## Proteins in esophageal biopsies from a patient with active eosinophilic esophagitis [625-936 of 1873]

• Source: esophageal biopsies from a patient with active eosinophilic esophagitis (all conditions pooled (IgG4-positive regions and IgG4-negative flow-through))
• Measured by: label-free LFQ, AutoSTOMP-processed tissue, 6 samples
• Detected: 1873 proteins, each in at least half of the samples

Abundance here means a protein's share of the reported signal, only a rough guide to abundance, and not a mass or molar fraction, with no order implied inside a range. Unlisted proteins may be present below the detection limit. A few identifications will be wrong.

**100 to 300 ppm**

| gene name | protein id |
| --- | --- |
| ACSL3 | O95573 |
| AHCY | P23526 |
| ALDH2 | P05091 |
| ALDH7A1 | P49419 |
| AP2A2 | O94973 |
| APBA1/APBA2 | Q02410 |
| ARPC3 | O15145 |
| ATP2B4 | P23634 |
| BCAT2 | O15382 |
| BSN | Q9UPA5 |
| CAPRIN1 | Q14444 |
| CCT5 | P48643 |
| CD276 | Q5ZPR3 |
| COL12A1 | Q99715 |
| CORO1B | Q9BR76 |
| CPT1A | P50416 |
| CYP4F22 | Q6NT55 |
| DHX15 | O43143 |
| DNM2 | P50570 |
| DUOX1 | Q9NRD9 |
| DYNLL1/DYNLL2 | P63167 |
| EGFR | P00533 |
| EHD1 | Q9H4M9 |
| EIF5B | O60841 |
| ELOVL1 | Q9BW60 |
| EPRS1 | P07814 |
| FDPS | P14324 |
| FLNB | O75369 |
| FLOT2 | Q14254 |
| FN1 | P02751 |
| GLUD1/GLUD2 | P00367 |
| GSTK1 | Q9Y2Q3 |
| HNRNPC | P07910 |
| HNRNPM | P52272 |
| HSD17B11 | Q8NBQ5 |
| HSPG2 | P98160 |
| IARS2 | Q9NSE4 |
| INF2 | Q27J81 |
| KLK10 | O43240 |
| LMAN1 | P49257 |
| LSS | P48449 |
| MAP4 | P27816 |
| MFGE8 | Q08431 |
| MGST3 | O14880 |
| MYL12A/MYL12B | P19105 |
| NAPA | P54920 |
| NBAS | A2RRP1 |
| NCSTN | Q92542 |
| NDRG1 | Q92597 |
| NDUFA8 | P51970 |
| OLA1 | Q9NTK5 |
| PABPC1 | P11940 |
| PDCD6IP | Q8WUM4 |
| PPP1R7 | Q15435 |
| PSMB6 | P28072 |
| PSMD11 | O00231 |
| RAB2A | P61019 |
| RNASE3 | P12724 |
| RNF213 | Q63HN8 |
| RPL13 | P26373 |
| RPL19 | P84098 |
| RPS17 | P08708 |
| RPS23 | P62266 |
| RPS6 | P62753 |
| RSU1 | Q15404 |
| SAMD9 | Q5K651 |
| SAMHD1 | Q9Y3Z3 |
| SCFD1 | Q8WVM8 |
| SDHA | P31040 |
| SLC44A1 | Q8WWI5 |
| SPRR2A | P35326 |
| SPTBN2 | O15020 |
| STAT3 | P40763 |
| TAGLN | Q01995 |
| TCIRG1 | Q13488 |
| TMEM33 | P57088 |
| TMPRSS11B | Q86T26 |
| TNPO3 | Q9Y5L0 |
| VKORC1L1 | Q8N0U8 |
| VSIG10L | Q86VR7 |
| WASHC4 | Q2M389 |
| ZYX | Q15942 |

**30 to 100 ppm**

| symbol | protein id |
| --- | --- |
| ABCF1 | Q8NE71 |
| ACAT1 | P24752 |
| ACO1 | P21399 |
| ACO2 | Q99798 |
| AFDN | P55196 |
| AGL | P35573 |
| AKR1A1 | P14550 |
| ALDOC | P09972 |
| ANKRD22 | Q5VYY1 |
| ANTXR1 | Q9H6X2 |
| AP1G1 | O43747 |
| APEX1 | P27695 |
| ARF5 | P84085 |
| ARHGDIA | P52565 |
| ATL2 | Q8NHH9 |
| ATP5PO | P48047 |
| BLVRB | P30043 |
| BRIX1 | Q8TDN6 |
| BSG | P35613 |
| CAMK2D | Q13557 |
| CARM1 | Q86X55 |
| CASP1 | P29466 |
| CAT | P04040 |
| CBR1 | P16152 |
| CCDC47 | Q96A33 |
| CCT2 | P78371 |
| CCT3 | P49368 |
| CCT8 | P50990 |
| CD109 | Q6YHK3 |
| CD47 | Q08722 |
| CD68 | P34810 |
| CDC42 | P60953 |
| CDIPT | O14735 |
| CLIC3 | O95833 |
| CNN2 | Q99439 |
| CNOT1 | A5YKK6 |
| COASY | Q13057 |
| COL4A1 | P02462 |
| COPS3 | Q9UNS2 |
| CROCC | Q5TZA2 |
| CRYZ | Q08257 |
| CSNK2A1/CSNK2A3 | P68400 |
| CTTN | Q14247 |
| CYSRT1 | A8MQ03 |
| DDX5 | P17844 |
| DHRS7 | Q9Y394 |
| DLAT | P10515 |
| DNPEP | Q9ULA0 |
| ECE1 | P42892 |
| EIF3CL/EIF3C | B5ME19 |
| EIF3E | P60228 |
| EIF3F | O00303 |
| EPS8L1 | Q8TE68 |
| EPS8L2 | Q9H6S3 |
| ERAP1 | Q9NZ08 |
| ERGIC3 | Q9Y282 |
| ERLIN1 | O75477 |
| ERP44 | Q9BS26 |
| ESD | P10768 |
| ESYT2 | A0FGR8 |
| ETF1 | P62495 |
| F11R | Q9Y624 |
| FADS2 | O95864 |
| FAP | Q12884 |
| FARP1 | Q9Y4F1 |
| FARSB | Q9NSD9 |
| FGA | P02671 |
| FGB | P02675 |
| FH | P07954 |
| FHL1 | Q13642 |
| G3BP1 | Q13283 |
| GBA1 | P04062 |
| GDPD3 | Q7L5L3 |
| GIPC1 | O14908 |
| GLS | O94925 |
| GNA11 | P29992 |
| GNAI3 | P08754 |
| GNAQ | P50148 |
| GNAS | Q5JWF2 |
| GNPDA1 | P46926 |
| GOT1 | P17174 |
| H1-2 | P16403 |
| HDLBP | Q00341 |
| HERC4 | Q5GLZ8 |
| HLA-B | P01889 |
| HMOX2 | P30519 |
| HNRNPD | Q14103 |
| HNRNPH1 | P31943 |
| HNRNPR | O43390 |
| HSP90AB2P | Q58FF8 |
| HSPA9 | P38646 |
| HSPH1 | Q92598 |
| HUWE1 | Q7Z6Z7 |
| IAH1 | Q2TAA2 |
| IARS1 | P41252 |
| IGF2R | P11717 |
| ILF2 | Q12905 |
| ILF3 | Q12906 |
| IPO11 | Q9UI26 |
| ITGA2 | P17301 |
| ITGB4 | P16144 |
| KRT3 | P12035 |
| LANCL1 | O43813 |
| LARS1 | Q9P2J5 |
| LBR | Q14739 |
| LIPA | P38571 |
| LMF2 | Q9BU23 |
| LPP | Q93052 |
| LYPLA2 | O95372 |
| MAB21L4 | Q08AI8 |
| MACF1 | Q9UPN3 |
| MAP1LC3B/MAP1LC3B2 | Q9GZQ8 |
| MARCKS | P29966 |
| MGST1 | P10620 |
| MICAL1 | Q8TDZ2 |
| MLEC | Q14165 |
| MOGS | Q13724 |
| MOXD1 | Q6UVY6 |
| MPDU1 | O75352 |
| MT-ND1 | P03886 |
| MT-ND5 | P03915 |
| MTX1 | Q13505 |
| MYLK | Q15746 |
| MYO18A | Q92614 |
| MYO6 | Q9UM54 |
| NACA | Q13765 |
| NAP1L1 | P55209 |
| NCL | P19338 |
| NCLN | Q969V3 |
| NDUFB10 | O96000 |
| NDUFS3 | O75489 |
| NDUFV1 | P49821 |
| NIPSNAP3A | Q9UFN0 |
| NLRX1 | Q86UT6 |
| NNT | Q13423 |
| NOMO1/NOMO3/NOMO2 | Q15155 |
| NRDC | O43847 |
| NUP155 | O75694 |
| NUP205 | Q92621 |
| OGDH | Q02218 |
| OSBPL8 | Q9BZF1 |
| PA2G4 | Q9UQ80 |
| PAFAH1B2 | P68402 |
| PDLIM5 | Q96HC4 |
| PERP | Q96FX8 |
| PFKM | P08237 |
| PGM1 | P36871 |
| PHGDH | O43175 |
| POGLUT3 | Q7Z4H8 |
| PON2 | Q15165 |
| PRG3 | Q9Y2Y8 |
| PSMA1 | P25786 |
| PSMB1 | P20618 |
| PSMC4 | P43686 |
| PSMD12 | O00232 |
| PSME2 | Q9UL46 |
| PTGES3 | Q15185 |
| PTGS1 | P23219 |
| PTK7 | Q13308 |
| PTRH2 | Q9Y3E5 |
| PXN | P49023 |
| PYCARD | Q9ULZ3 |
| PYGB | P11216 |
| PYGL | P06737 |
| QARS1 | P47897 |
| RAB11FIP1 | Q6WKZ4 |
| RAB18 | Q9NP72 |
| RAB32 | Q13637 |
| RAB3B | P20337 |
| RAB5C | P51148 |
| RAP1GDS1 | P52306 |
| RETREG3 | Q86VR2 |
| RPL13A | P40429 |
| RPL15 | P61313 |
| RPL18A | Q02543 |
| RPL26L1/RPL26 | Q9UNX3 |
| RPL30 | P62888 |
| RPL34 | P49207 |
| RPL35 | P42766 |
| RPS14 | P62263 |
| RPS15 | P62841 |
| RPS18 | P62269 |
| RPS26/RPS26P11 | P62854 |
| RPS27 | P42677 |
| S100A4 | P26447 |
| SCRN1 | Q12765 |
| SDR16C5 | Q8N3Y7 |
| SEPTIN2 | Q15019 |
| SFXN1 | Q9H9B4 |
| SHMT2 | P34897 |
| SLC16A3 | O15427 |
| SLC25A11 | Q02978 |
| SLC27A4 | Q6P1M0 |
| SLC44A2 | Q8IWA5 |
| SNRNP200 | O75643 |
| SORD | Q00796 |
| SPARC | P09486 |
| SPCS2 | Q15005 |
| SRM | P19623 |
| SRPRB | Q9Y5M8 |
| STAT2 | P52630 |
| STAT6 | P42226 |
| STIM1 | Q13586 |
| STT3B | Q8TCJ2 |
| TARS1 | P26639 |
| TGFBI | Q15582 |
| THOC2 | Q8NI27 |
| TM9SF2 | Q99805 |
| TMBIM1 | Q969X1 |
| TMEM165 | Q9HC07 |
| TMPO | P42167 |
| TMPRSS11D | O60235 |
| TMT1A | Q9H8H3 |
| TMX3 | Q96JJ7 |
| TMX4 | Q9H1E5 |
| TSPAN3 | O60637 |
| TSPAN4 | O14817 |
| UBA1 | P22314 |
| USO1 | O60763 |
| USP5 | P45974 |
| USP9X/USP9Y | Q93008 |
| VAC14 | Q08AM6 |
| VAPB | O95292 |
| VARS1 | P26640 |
| VTA1 | Q9NP79 |
| WASHC5 | Q12768 |
| XPOT | O43592 |
| YBX1 | P67809 |
| YWHAB | P31946 |
| ZMPSTE24 | O75844 |